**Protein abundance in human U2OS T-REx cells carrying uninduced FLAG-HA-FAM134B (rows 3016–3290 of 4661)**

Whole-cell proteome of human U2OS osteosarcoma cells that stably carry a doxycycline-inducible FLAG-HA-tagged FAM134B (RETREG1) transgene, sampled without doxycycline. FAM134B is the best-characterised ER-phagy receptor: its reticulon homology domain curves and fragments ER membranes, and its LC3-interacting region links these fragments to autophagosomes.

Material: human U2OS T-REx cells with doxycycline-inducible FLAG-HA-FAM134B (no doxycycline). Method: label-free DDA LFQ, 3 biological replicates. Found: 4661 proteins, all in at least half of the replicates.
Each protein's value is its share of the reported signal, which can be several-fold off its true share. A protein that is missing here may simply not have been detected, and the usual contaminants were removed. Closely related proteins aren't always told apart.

Symbol	Protein name	Amount (ppm)
VAV2	Guanine nucleotide exchange factor VAV2	14
RNASEH2B	Ribonuclease H2 subunit B	14
NSUN5	28S rRNA (cytosine-C(5))-methyltransferase	14
WAC	WW domain-containing adapter protein with coiled-coil	14
COMMD7	COMM domain-containing protein 7	14
SCAMP1	Secretory carrier-associated membrane protein 1	14
MSI2	RNA-binding protein Musashi homolog 2	14
ERGIC2	Endoplasmic reticulum-Golgi intermediate compartment protein 2	14
LDLR	Low-density lipoprotein receptor	14
CHMP4A	Charged multivesicular body protein 4A	14
RAB5B	Ras-related protein Rab-5B	14
PLK1	Serine/threonine-protein kinase PLK1	14
POLD3	DNA polymerase delta subunit 3	14
CRELD2	Protein disulfide isomerase CRELD2	13
VPS53	Vacuolar protein sorting-associated protein 53 homolog	13
BORCS7	BLOC-1-related complex subunit 7	13
YY1/YY2	Transcriptional repressor protein YY1	13
KATNAL1	Katanin p60 ATPase-containing subunit A-like 1	13
USP28	Ubiquitin carboxyl-terminal hydrolase 28	13
VCPIP1	Deubiquitinating protein VCPIP1	13
CARMIL2	Capping protein, Arp2/3 and myosin-I linker protein 2	13
UBR7	Putative E3 ubiquitin-protein ligase UBR7	13
RUFY1	RUN and FYVE domain-containing protein 1	13
AKT1S1	Proline-rich AKT1 substrate 1	13
TXNRD2	Thioredoxin reductase 2, mitochondrial	13
WDR4	tRNA (guanine-N(7)-)-methyltransferase non-catalytic subunit WDR4	13
GABPA	GA-binding protein alpha chain	13
PARP2	Poly [ADP-ribose] polymerase 2	13
NEK9	Serine/threonine-protein kinase Nek9	13
CNPY3	Protein canopy homolog 3	13
BDH2	Dehydrogenase/reductase SDR family member 6	13
ZCCHC8	Zinc finger CCHC domain-containing protein 8	13
AGO2	Protein argonaute-2	13
IFT27	Intraflagellar transport protein 27 homolog	13
COG7	Conserved oligomeric Golgi complex subunit 7	13
MRPL2	Large ribosomal subunit protein uL2m	13
NIPSNAP3A	Protein NipSnap homolog 3A	13
UBXN6	UBX domain-containing protein 6	13
CLCC1	Chloride channel CLIC-like protein 1	13
UQCC2	Ubiquinol-cytochrome c reductase complex assembly factor 2	13
FAM83D	Protein FAM83D	13
HELLS	Lymphoid-specific helicase	13
VAC14	Protein VAC14 homolog	13
GTPBP10	GTP-binding protein 10	13
INPPL1	Phosphatidylinositol 3,4,5-trisphosphate 5-phosphatase 2	13
RPP30	Ribonuclease P protein subunit p30	13
ATAD1	Outer mitochondrial transmembrane helix translocase	13
BAD	Bcl2-associated agonist of cell death	13
CEP290	Centrosomal protein of 290 kDa	13
SPRYD7	SPRY domain-containing protein 7	13
TOE1	Target of EGR1 protein 1	13
ZC2HC1A	Zinc finger C2HC domain-containing protein 1A	13
NHERF2	Na(+)/H(+) exchange regulatory cofactor NHE-RF2	13
AP2S1	AP-2 complex subunit sigma	13
C8orf33	UPF0488 protein C8orf33	13
VPS51	Vacuolar protein sorting-associated protein 51 homolog	13
METTL14	N(6)-adenosine-methyltransferase non-catalytic subunit METTL14	13
STX4	Syntaxin-4	13
ASH2L	Set1/Ash2 histone methyltransferase complex subunit ASH2	13
RCC1	Regulator of chromosome condensation	13
UFSP2	Ufm1-specific protease 2	13
ERI1	3'-5' exoribonuclease 1	13
MMGT1	ER membrane protein complex subunit 5	13
RPP40	Ribonuclease P protein subunit p40	13
TSEN15	tRNA-splicing endonuclease subunit Sen15	13
RUFY2	RUN and FYVE domain-containing protein 2	13
CDC42EP1	Cdc42 effector protein 1	13
CSNK1D	Casein kinase I isoform delta	13
MAP4K4	Mitogen-activated protein kinase kinase kinase kinase 4	13
POLR3A	DNA-directed RNA polymerase III subunit RPC1	13
JUP	Junction plakoglobin	13
RAMAC	RNA guanine-N7 methyltransferase activating subunit	13
DNAJC17	DnaJ homolog subfamily C member 17	13
LDB1	LIM domain-binding protein 1	13
NBN	Nibrin	13
UBL7	Ubiquitin-like protein 7	13
HMGA1	High mobility group protein HMG-I/HMG-Y	13
MRPL33	Large ribosomal subunit protein bL33m	13
ROMO1	Reactive oxygen species modulator 1	13
CASP6	Caspase-6	13
METTL26	Methyltransferase-like 26	13
SNX4	Sorting nexin-4	13
GCSH	Glycine cleavage system H protein, mitochondrial	13
CENPF	Centromere protein F	13
RAB8B	Ras-related protein Rab-8B	13
ARPIN	Arpin	13
LSM8	U6 snRNA-associated Sm-like protein LSm8	13
SNX15	Sorting nexin-15	13
NUP35	Nucleoporin NUP35	13
STEAP3	Metalloreductase STEAP3	13
CCDC93	Coiled-coil domain-containing protein 93	13
YIPF5	Protein YIPF5	13
DNAL1	Dynein axonemal light chain 1	13
RCL1	RNA 3'-terminal phosphate cyclase-like protein	13
MRPL58	Large ribosomal subunit protein mL62	13
RAB32	Ras-related protein Rab-32	13
ZC3H14	Zinc finger CCCH domain-containing protein 14	13
TMED4	Transmembrane emp24 domain-containing protein 4	13
QTRT2	Queuine tRNA-ribosyltransferase accessory subunit 2	13
CDC42BPB	Serine/threonine-protein kinase MRCK beta	13
RHOB	Rho-related GTP-binding protein RhoB	13
MRPS21	Small ribosomal subunit protein bS21m	13
NFKBIB	NF-kappa-B inhibitor beta	13
CD81	CD81 antigen	13
YIPF3	Protein YIPF3	13
ATG5	Autophagy protein 5	13
CDC34	Ubiquitin-conjugating enzyme E2 R1	13
PPP2CB	Serine/threonine-protein phosphatase 2A catalytic subunit beta isoform	13
UBXN7	UBX domain-containing protein 7	12
TELO2	Telomere length regulation protein TEL2 homolog	12
NCAPD3	Condensin-2 complex subunit D3	12
NT5C3A	Cytosolic 5'-nucleotidase 3A	12
IKBKG	NF-kappa-B essential modulator	12
IFT74	Intraflagellar transport protein 74 homolog	12
MYO5A	Unconventional myosin-Va	12
GSTT1	Glutathione S-transferase theta-1	12
RBM19	Probable RNA-binding protein 19	12
MRPL55	Large ribosomal subunit protein mL55	12
ARL6IP4	ADP-ribosylation factor-like protein 6-interacting protein 4	12
ARAP1	Arf-GAP with Rho-GAP domain, ANK repeat and PH domain-containing protein 1	12
SZRD1	SUZ RNA-binding domain-containing	12
LCLAT1	Lysocardiolipin acyltransferase 1	12
SLC12A4	Solute carrier family 12 member 4	12
SLC2A3/SLC2A14	Solute carrier family 2, facilitated glucose transporter member 3	12
ANKHD1	Ankyrin repeat and KH domain-containing protein 1	12
MYLK	Myosin light chain kinase, smooth muscle	12
KTI12	Protein KTI12 homolog	12
CLPP	ATP-dependent Clp protease proteolytic subunit, mitochondrial	12
CADM1	Cell adhesion molecule 1	12
GADD45GIP1	Large ribosomal subunit protein mL64	12
PIGK	GPI-anchor transamidase	12
BCAR1	Breast cancer anti-estrogen resistance protein 1	12
PLEKHS1	Pleckstrin homology domain-containing family S member 1	12
SH3BP1	SH3 domain-binding protein 1	12
HIF1AN	Hypoxia-inducible factor 1-alpha inhibitor	12
PCYOX1L	Prenylcysteine oxidase 1-like	12
DDX23	Probable ATP-dependent RNA helicase DDX23	12
TRA2B	Transformer-2 protein homolog beta	12
LLPH	Protein LLP homolog	12
NXF1	Nuclear RNA export factor 1	12
FNDC3A	Fibronectin type-III domain-containing protein 3A	12
CTU2	Cytoplasmic tRNA 2-thiolation protein 2	12
MAP9	Microtubule-associated protein 9	12
DBT	Lipoamide acyltransferase component of branched-chain alpha-keto acid dehydrogenase complex, mitochondrial	12
CRLF3	Cytokine receptor-like factor 3	12
INTS14	Integrator complex subunit 14	12
MGST1	Microsomal glutathione S-transferase 1	12
CHLSN	Protein cholesin	12
JMJD1C	Probable JmjC domain-containing histone demethylation protein 2C	12
CUL1	Cullin-1	12
XRCC1	DNA repair protein XRCC1	12
AKAP8L	A-kinase anchor protein 8-like	12
MINPP1	Multiple inositol polyphosphate phosphatase 1	12
TGOLN2	Trans-Golgi network integral membrane protein 2	12
COG4	Conserved oligomeric Golgi complex subunit 4	12
ATP6V1F	V-type proton ATPase subunit F	12
LTV1	Protein LTV1 homolog	12
PPP1CC	Serine/threonine-protein phosphatase PP1-gamma catalytic subunit	12
USP4	Ubiquitin carboxyl-terminal hydrolase 4	12
NDUFA2	NADH dehydrogenase [ubiquinone] 1 alpha subcomplex subunit 2	12
DNAJA3	DnaJ homolog subfamily A member 3, mitochondrial	12
GSTM3	Glutathione S-transferase Mu 3	12
MSTO1	Protein misato homolog 1	12
KCTD5	BTB/POZ domain-containing protein KCTD5	12
NR2C2AP	Nuclear receptor 2C2-associated protein	12
LNPK	Endoplasmic reticulum junction formation protein lunapark	12
PRKD1	Serine/threonine-protein kinase D1	12
ELP4	Elongator complex protein 4	12
ASCC1	Activating signal cointegrator 1 complex subunit 1	12
METTL5	rRNA N(6)-adenosine-methyltransferase METTL5	12
RCC1L	RCC1-like G exchanging factor-like protein	12
POLE	DNA polymerase epsilon catalytic subunit A	12
POU2F1/POU2F3	POU domain, class 2, transcription factor 1	12
CHMP2B	Charged multivesicular body protein 2b	12
CCNB2	G2/mitotic-specific cyclin-B2	11
GYS1	Glycogen [starch] synthase, muscle	11
TOR1AIP2	Torsin-1A-interacting protein 2	11
ASCC3	Activating signal cointegrator 1 complex subunit 3	11
CDK12	Cyclin-dependent kinase 12	11
MRPL18	Large ribosomal subunit protein uL18m	11
ITSN1	Intersectin-1	11
TEX264	Testis-expressed protein 264	11
WASHC4	WASH complex subunit 4	11
UBE2G1	Ubiquitin-conjugating enzyme E2 G1	11
RRP15	RRP15-like protein	11
NME3	Nucleoside diphosphate kinase 3	11
INTS7	Integrator complex subunit 7	11
STXBP1	Syntaxin-binding protein 1	11
ORC4	Origin recognition complex subunit 4	11
CDC73	Parafibromin	11
SCRN2	Secernin-2	11
ARRB2	Beta-arrestin-2	11
MECR	Enoyl-[acyl-carrier-protein] reductase, mitochondrial	11
TSTD1	Thiosulfate:glutathione sulfurtransferase	11
ATG16L1	Autophagy-related protein 16-1	11
YIF1B	Protein YIF1B	11
MRPS33	Small ribosomal subunit protein mS33	11
CRIPT	Cysteine-rich PDZ-binding protein	11
CAV1	Caveolin-1	11
MAZ	Myc-associated zinc finger protein	11
SUGCT	Succinyl-CoA:glutarate CoA-transferase	11
NOTCH2	Neurogenic locus notch homolog protein 2	11
MAN2C1	Alpha-mannosidase 2C1	11
CMC1	COX assembly mitochondrial protein homolog	11
ABAT	4-aminobutyrate aminotransferase, mitochondrial	11
DYNLT3	Dynein light chain Tctex-type 3	11
RPL26L1	Ribosomal protein uL24-like	11
C1orf198	Uncharacterized protein C1orf198	11
CTU1	Cytoplasmic tRNA 2-thiolation protein 1	11
GTPBP1	GTP-binding protein 1	11
FYCO1	FYVE and coiled-coil domain-containing protein 1	11
CWC15	Spliceosome-associated protein CWC15 homolog	11
SEC24D	Protein transport protein Sec24D	11
ADAM9	Disintegrin and metalloproteinase domain-containing protein 9	11
NAB2	NGFI-A-binding protein 2	11
IWS1	Protein IWS1 homolog	11
CIRBP	Cold-inducible RNA-binding protein	11
SRFBP1	Serum response factor-binding protein 1	11
CXADR	Coxsackievirus and adenovirus receptor	11
NDUFS7	NADH dehydrogenase [ubiquinone] iron-sulfur protein 7, mitochondrial	11
APOBEC3C	DNA dC->dU-editing enzyme APOBEC-3C	11
VPS33B	Vacuolar protein sorting-associated protein 33B	11
BCL2L1	Bcl-2-like protein 1	11
GNB4	Guanine nucleotide-binding protein subunit beta-4	11
NCAM1	Neural cell adhesion molecule 1	11
NDUFS6	NADH dehydrogenase [ubiquinone] iron-sulfur protein 6, mitochondrial	11
OSTC	Oligosaccharyltransferase complex subunit OSTC	11
HMGCL	Hydroxymethylglutaryl-CoA lyase, mitochondrial	11
MAGED1	Melanoma-associated antigen D1	11
DHX40	Probable ATP-dependent RNA helicase DHX40	11
PAWR	PRKC apoptosis WT1 regulator protein	11
CNOT10	CCR4-NOT transcription complex subunit 10	11
CLIP2	CAP-Gly domain-containing linker protein 2	11
MZT2A/MZT2B	Mitotic-spindle organizing protein 2A	11
DYNC2H1	Cytoplasmic dynein 2 heavy chain 1	11
COMMD6	COMM domain-containing protein 6	11
MBOAT7	Membrane-bound acylglycerophosphatidylinositol O-acyltransferase MBOAT7	11
DCAF7	DDB1- and CUL4-associated factor 7	11
ARVCF	Splicing regulator ARVCF	11
CGN	Cingulin	11
UBE2A	Ubiquitin-conjugating enzyme E2 A	11
TBC1D5	TBC1 domain family member 5	11
FKBP15	FK506-binding protein 15	11
DDX19B	ATP-dependent RNA helicase DDX19B	11
MIS18A	Protein Mis18-alpha	11
DIMT1	Dimethyladenosine transferase	11
HIGD2A	HIG1 domain family member 2A, mitochondrial	11
CD59	CD59 glycoprotein	11
TRAPPC4	Trafficking protein particle complex subunit 4	11
SHPK	Sedoheptulokinase	11
DGUOK	Deoxyguanosine kinase, mitochondrial	11
MTA3/MTA1	Metastasis-associated protein MTA3	11
TAF10	Transcription initiation factor TFIID subunit 10	11
AQR	RNA helicase aquarius	11
UBE2L6	Ubiquitin/ISG15-conjugating enzyme E2 L6	11
MASTL	Serine/threonine-protein kinase greatwall	11
SCD	Stearoyl-CoA desaturase	11
SPECC1L	Cytospin-A	11
PTBP2	Polypyrimidine tract-binding protein 2	11
SPG21	Maspardin	11
STAT6	Signal transducer and activator of transcription 6	11
EIF4EBP1	Eukaryotic translation initiation factor 4E-binding protein 1	11
HACD2	Very-long-chain (3R)-3-hydroxyacyl-CoA dehydratase 2	11
HSPA13	Heat shock 70 kDa protein 13	11
MARCHF5	E3 ubiquitin-protein ligase MARCHF5	11
TRAPPC11	Trafficking protein particle complex subunit 11	11
CDC27	Cell division cycle protein 27 homolog	11
CCDC12	Coiled-coil domain-containing protein 12	11
RXRA/RXRG	Retinoic acid receptor RXR-alpha	11
LGALS3BP	Galectin-3-binding protein	11
ZNF706	Zinc finger protein 706	10
ATP6V0D1	V-type proton ATPase subunit d 1	10
ISCU	Iron-sulfur cluster assembly enzyme ISCU	10
MRFAP1	MORF4 family-associated protein 1	10
GNAS	Guanine nucleotide-binding protein G(s) subunit alpha isoforms short	10